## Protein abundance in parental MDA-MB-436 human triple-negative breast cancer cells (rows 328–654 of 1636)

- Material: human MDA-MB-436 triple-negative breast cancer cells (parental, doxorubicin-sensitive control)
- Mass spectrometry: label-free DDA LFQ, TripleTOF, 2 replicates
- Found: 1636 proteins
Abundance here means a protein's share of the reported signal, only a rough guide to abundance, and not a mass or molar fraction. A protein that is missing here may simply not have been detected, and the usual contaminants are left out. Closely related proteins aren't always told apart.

- EIF6 [P56537]; 0.055%
- SF1 [Q15637]; 0.055%
- CDC37 [Q16543]; 0.055%
- PDIA4 [P13667]; 0.054%
- COX5A [P20674]; 0.054%
- BSG [P35613]; 0.054%
- BCLAF1 [Q9NYF8]; 0.054%
- TMOD3 [Q9NYL9]; 0.053%
- PCBP2 [Q15366]; 0.053%
- NME1 [P15531]; 0.053%
- KPNB1 [Q14974]; 0.052%
- PGRMC1 [O00264]; 0.052%
- RPL22 [P35268]; 0.052%
- TARS1 [P26639]; 0.052%
- DBN1 [Q16643]; 0.051%
- CMPK1 [P30085]; 0.051%
- ILF2 [Q12905]; 0.051%
- H1-5 [P16401]; 0.051%
- DDX21 [Q9NR30]; 0.051%
- PABPC4 [Q13310]; 0.051%
- TMPO [P42167]; 0.051%
- CAST [P20810]; 0.05%
- NUDT5 [Q9UKK9]; 0.05%
- RPL30 [P62888]; 0.05%
- RPS28 [P62857]; 0.05%
- HARS1 [P12081]; 0.05%
- CDC42 [P60953]; 0.05%
- HNRNPDL [O14979]; 0.049%
- PSMC3 [P17980]; 0.049%
- PDCD6 [O75340]; 0.048%
- RPS15A [P62244]; 0.048%
- FLNB [O75369]; 0.048%
- XRCC5 [P13010]; 0.048%
- FABP5 [Q01469]; 0.048%
- STOML2 [Q9UJZ1]; 0.048%
- RPL23 [P62829]; 0.047%
- PHPT1 [Q9NRX4]; 0.047%
- ERH [P84090]; 0.047%
- UBE2L3 [P68036]; 0.047%
- CKAP4 [Q07065]; 0.047%
- TUBA1C [Q9BQE3]; 0.047%
- AHCY [P23526]; 0.047%
- GSTO1 [P78417]; 0.046%
- MRPL12 [P52815]; 0.046%
- PSMC4 [P43686]; 0.046%
- RPL17 [P18621]; 0.046%
- RPL23A [P62750]; 0.045%
- SPTBN1 [Q01082]; 0.045%
- RPL7A [P62424]; 0.045%
- RPL31 [P62899]; 0.045%
- SEPTIN9 [Q9UHD8]; 0.045%
- CSTB [P04080]; 0.045%
- PHB2 [Q99623]; 0.044%
- DNAJC9 [Q8WXX5]; 0.044%
- THRAP3 [Q9Y2W1]; 0.044%
- LMNB1 [P20700]; 0.044%
- SKP1 [P63208]; 0.044%
- CS [O75390]; 0.044%
- USP5 [P45974]; 0.043%
- ERP29 [P30040]; 0.043%
- SF3A1 [Q15459]; 0.043%
- LASP1 [Q14847]; 0.043%
- SAR1A [Q9NR31]; 0.043%
- APEX1 [P27695]; 0.043%
- SARNP [P82979]; 0.042%
- PNP [P00491]; 0.042%
- LRRC59 [Q96AG4]; 0.042%
- APRT [P07741]; 0.042%
- ANXA7 [P20073]; 0.042%
- TPD52 [P55327]; 0.042%
- HADH [Q16836]; 0.042%
- OLA1 [Q9NTK5]; 0.042%
- CHMP4B [Q9H444]; 0.041%
- NQO1 [P15559]; 0.041%
- EHD1 [Q9H4M9]; 0.041%
- AHSA1 [O95433]; 0.041%
- CNBP [P62633]; 0.041%
- NOLC1 [Q14978]; 0.041%
- ACADVL [P49748]; 0.041%
- PSMC5 [P62195]; 0.041%
- PPP1CA [P62136]; 0.041%
- RUVBL2 [Q9Y230]; 0.041%
- SNRPA1 [P09661]; 0.04%
- SFN [P31947]; 0.04%, seen in 1 of 2
- AKR1A1 [P14550]; 0.04%
- PGM1 [P36871]; 0.04%
- RPS21 [P63220]; 0.04%
- ATP6V1E1 [P36543]; 0.04%
- FKBP3 [Q00688]; 0.04%
- EIF2S3/EIF2S3B [P41091]; 0.04%
- RUVBL1 [Q9Y265]; 0.039%
- MAP1B [P46821]; 0.039%
- CAVIN1 [Q6NZI2]; 0.039%
- MIX23 [Q4VC31]; 0.039%
- PPP1R14B [Q96C90]; 0.039%
- PPIF [P30405]; 0.039%
- HNRNPH3 [P31942]; 0.039%
- PSAT1 [Q9Y617]; 0.039%
- ANXA11 [P50995]; 0.039%
- AIMP1 [Q12904]; 0.039%
- CHMP5 [Q9NZZ3]; 0.039%
- TBCA [O75347]; 0.038%
- CDV3 [Q9UKY7]; 0.038%
- HYOU1 [Q9Y4L1]; 0.038%
- BASP1 [P80723]; 0.038%
- S100A9 [P06702]; 0.038%
- LMNB2 [Q03252]; 0.038%
- PSMA2 [P25787]; 0.037%
- SCP2 [P22307]; 0.037%
- IPO5 [O00410]; 0.037%
- RPS11 [P62280]; 0.037%
- ATIC [P31939]; 0.037%
- FEN1 [P39748]; 0.037%
- GOT2 [P00505]; 0.037%
- TCOF1 [Q13428]; 0.037%
- UBXN1 [Q04323]; 0.037%
- TUBB3 [Q13509]; 0.037%
- CETN2 [P41208]; 0.036%
- OTUB1 [Q96FW1]; 0.036%
- RHOA [P61586]; 0.036%
- LUC7L2 [Q9Y383]; 0.036%
- MAT2A [P31153]; 0.036%
- HSD17B10 [Q99714]; 0.036%
- CDK1 [P06493]; 0.036%
- TCEA1 [P23193]; 0.036%
- UBL4A [P11441]; 0.036%
- RPL13A [P40429]; 0.035%
- SF3A3 [Q12874]; 0.035%
- ETFA [P13804]; 0.035%
- NDUFS3 [O75489]; 0.035%
- RAP1B/RAP1A/RAP1BL [P61224]; 0.035%
- RPL27 [P61353]; 0.035%
- RPL18 [Q07020]; 0.035%
- CTSB [P07858]; 0.035%
- RAB7A [P51149]; 0.035%
- PDAP1 [Q13442]; 0.035%
- MYCBP [Q99417]; 0.035%
- TFAM [Q00059]; 0.034%
- KHSRP [Q92945]; 0.034%
- PSME3 [P61289]; 0.034%
- MTPN [P58546]; 0.034%
- UBAP2L [Q14157]; 0.034%
- HYPK [Q9NX55]; 0.034%
- DHX9 [Q08211]; 0.033%
- UBE2N/UBE2NL [P61088]; 0.033%
- SND1 [Q7KZF4]; 0.033%
- ANXA3 [P12429]; 0.033%
- RPL15 [P61313]; 0.033%
- ACTR3 [P61158]; 0.033%
- RBMX [P38159]; 0.033%
- RPS14 [P62263]; 0.033%
- SNRPA [P09012]; 0.032%
- GET3 [O43681]; 0.032%
- SRI [P30626]; 0.032%
- IMPDH2 [P12268]; 0.032%
- RPL10/RPL10L [P27635]; 0.032%
- UBE2K [P61086]; 0.032%
- CALD1 [Q05682]; 0.032%
- CAPZB [P47756]; 0.032%
- CNPY2 [Q9Y2B0]; 0.032%
- EIF3I [Q13347]; 0.032%
- ACP1 [P24666]; 0.032%
- BTF3L4 [Q96K17]; 0.032%
- SNRPE [P62304]; 0.031%
- PSMA6 [P60900]; 0.031%
- PFDN5 [Q99471]; 0.031%
- PSMC6 [P62333]; 0.031%
- RPS6 [P62753]; 0.031%
- API5 [Q9BZZ5]; 0.031%
- DDAH1 [O94760]; 0.031%
- SNRNP70 [P08621]; 0.031%
- ACOT7 [O00154]; 0.031%
- IDH1 [O75874]; 0.031%
- AHNAK2 [Q8IVF2]; 0.031%
- PDLIM1 [O00151]; 0.031%
- EIF3B [P55884]; 0.03%
- HNRNPA0 [Q13151]; 0.03%
- TPR [P12270]; 0.03%
- HK1 [P19367]; 0.03%
- HMGA1 [P17096]; 0.03%
- ETFB [P38117]; 0.03%
- SRSF9 [Q13242]; 0.03%
- CNN3 [Q15417]; 0.03%
- DNAJA2 [O60884]; 0.03%
- UQCRB [P14927]; 0.03%
- ARPC2 [O15144]; 0.03%
- YWHAH [Q04917]; 0.03%
- PSMD4 [P55036]; 0.03%
- PSMB2 [P49721]; 0.03%
- PCMT1 [P22061]; 0.03%
- SARS1 [P49591]; 0.029%
- ISG15 [P05161]; 0.029%
- SRP9 [P49458]; 0.029%
- ANXA4 [P09525]; 0.029%
- VAT1 [Q99536]; 0.029%
- TPM1 [P09493]; 0.029%
- PSMC2 [P35998]; 0.029%
- CAPG [P40121]; 0.029%
- LAMP2 [P13473]; 0.029%
- NAP1L4 [Q99733]; 0.029%
- EPRS1 [P07814]; 0.029%
- GDI1 [P60028]; 0.029%
- LSM8 [O95777]; 0.028%
- DEK [P35659]; 0.028%
- DUT [P33316]; 0.028%
- ZRANB2 [O95218]; 0.028%
- PPA2 [Q9H2U2]; 0.028%
- ALDOC [P09972]; 0.028%
- BAG3 [O95817]; 0.028%
- PSMA3 [P25788]; 0.028%
- CARHSP1 [Q9Y2V2]; 0.028%
- PSMA4 [P25789]; 0.027%
- EIF5 [P55010]; 0.027%
- RBM3 [P98179]; 0.027%
- SHMT2 [P34897]; 0.027%
- PSMD7 [P51665]; 0.027%
- HNRNPR [O43390]; 0.027%
- DDX1 [Q92499]; 0.027%
- RARS1 [P54136]; 0.027%
- HNRNPL [P14866]; 0.027%
- CLIC4 [Q9Y696]; 0.027%
- NPEPPS [P55786]; 0.027%
- COX4I1 [P13073]; 0.027%
- EIF3A [Q14152]; 0.026%
- ATP6V1D [Q9Y5K8]; 0.026%
- ZYX [Q15942]; 0.026%
- DLST [P36957]; 0.026%
- KPNA2 [P52292]; 0.026%
- TIMM13 [Q9Y5L4]; 0.026%
- DLAT [P10515]; 0.026%
- ELOB [Q15370]; 0.026%
- ANPEP [P15144]; 0.026%
- CHCHD3 [Q9NX63]; 0.026%
- LETM1 [O95202]; 0.026%
- TXNDC5 [Q8NBS9]; 0.026%
- ARPC4 [P59998]; 0.026%
- COX5B [P10606]; 0.026%
- RPL38 [P63173]; 0.026%
- TSN [Q15631]; 0.026%
- LRRFIP1 [Q32MZ4]; 0.026%
- FAM136A [Q96C01]; 0.026%
- SLIRP [Q9GZT3]; 0.025%
- ACTR2 [P61160]; 0.025%
- PRDX3 [P30048]; 0.025%
- RBBP4 [Q09028]; 0.025%
- PFKP [Q01813]; 0.025%
- PFDN6 [O15212]; 0.025%
- FTL [P02792]; 0.025%
- AIFM1 [O95831]; 0.025%
- SLC25A5 [P05141]; 0.025%
- IARS1 [P41252]; 0.025%
- EMD [P50402]; 0.025%
- PRPS1 [P60891]; 0.025%
- UQCRC2 [P22695]; 0.025%
- SF3B4 [Q15427]; 0.025%
- YBX3 [P16989]; 0.025%
- PSMB7 [Q99436]; 0.025%
- RALY [Q9UKM9]; 0.024%
- PSMD2 [Q13200]; 0.024%
- SRSF5 [Q13243]; 0.024%
- EIF4A3 [P38919]; 0.024%
- MTAP [Q13126]; 0.024%
- RPS24 [P62847]; 0.024%
- LGALS3 [P17931]; 0.024%
- ISYNA1 [Q9NPH2]; 0.024%
- CDKN2A/CDKN2B [P42771]; 0.024%
- ACO2 [Q99798]; 0.024%
- NDUFA5 [Q16718]; 0.024%
- EIF1AX/EIF1AY [P47813]; 0.024%
- RPL8 [P62917]; 0.024%
- CPSF6 [Q16630]; 0.024%
- ADK [P55263]; 0.023%
- RTN4 [Q9NQC3]; 0.023%
- ZC3H15 [Q8WU90]; 0.023%
- ATP5F1D [P30049]; 0.023%
- PPP2CA [P67775]; 0.023%
- ITGB1 [P05556]; 0.023%
- ACIN1 [Q9UKV3]; 0.023%
- PFDN4 [Q9NQP4]; 0.023%
- EIF3C/EIF3CL [Q99613]; 0.023%
- CRK [P46108]; 0.023%
- TXNDC12 [O95881]; 0.023%
- BLVRB [P30043]; 0.023%
- UGDH [O60701]; 0.023%
- PCBD1 [P61457]; 0.023%
- PEX19 [P40855]; 0.023%
- RPL35 [P42766]; 0.023%
- RPA3 [P35244]; 0.023%
- EPS15L1 [Q9UBC2]; 0.023%
- PSMD13 [Q9UNM6]; 0.023%
- ERP44 [Q9BS26]; 0.023%
- ACO1 [P21399]; 0.022%
- GFUS [Q13630]; 0.022%
- RAB6A [P20340]; 0.022%
- CHMP4A [Q9BY43]; 0.022%
- NUTF2 [P61970]; 0.022%
- ATP5IF1 [Q9UII2]; 0.022%
- TYMP [P19971]; 0.022%
- S100A16 [Q96FQ6]; 0.022%
- RPL28 [P46779]; 0.022%
- RPL13 [P26373]; 0.022%
- DAZAP1 [Q96EP5]; 0.022%
- CD59 [P13987]; 0.022%
- RPA2 [P15927]; 0.022%
- RPL26/RPL26L1 [P61254]; 0.022%
- SNX3 [O60493]; 0.022%
- FTH1 [P02794]; 0.021%
- SSRP1 [Q08945]; 0.021%
- RPL18A [Q02543]; 0.021%
- ARPC5 [O15511]; 0.021%
- DPYSL2 [Q16555]; 0.021%
- WBP11 [Q9Y2W2]; 0.021%
- PABPN1 [Q86U42]; 0.021%
- RRM2 [P31350]; 0.021%
- SNU13 [P55769]; 0.021%
- GLOD4 [Q9HC38]; 0.021%
- PNN [Q9H307]; 0.021%
- ETF1 [P62495]; 0.021%
- PSMB1 [P20618]; 0.021%
- NUDT21 [O43809]; 0.021%
- AK3 [Q9UIJ7]; 0.021%
- ATP6V1G1 [O75348]; 0.021%
- CTPS1 [P17812]; 0.021%
- DYNC1LI1 [Q9Y6G9]; 0.021%
- CCDC6 [Q16204]; 0.021%, seen in 1 of 2
- ACAT1 [P24752]; 0.021%
- RPL14 [P50914]; 0.021%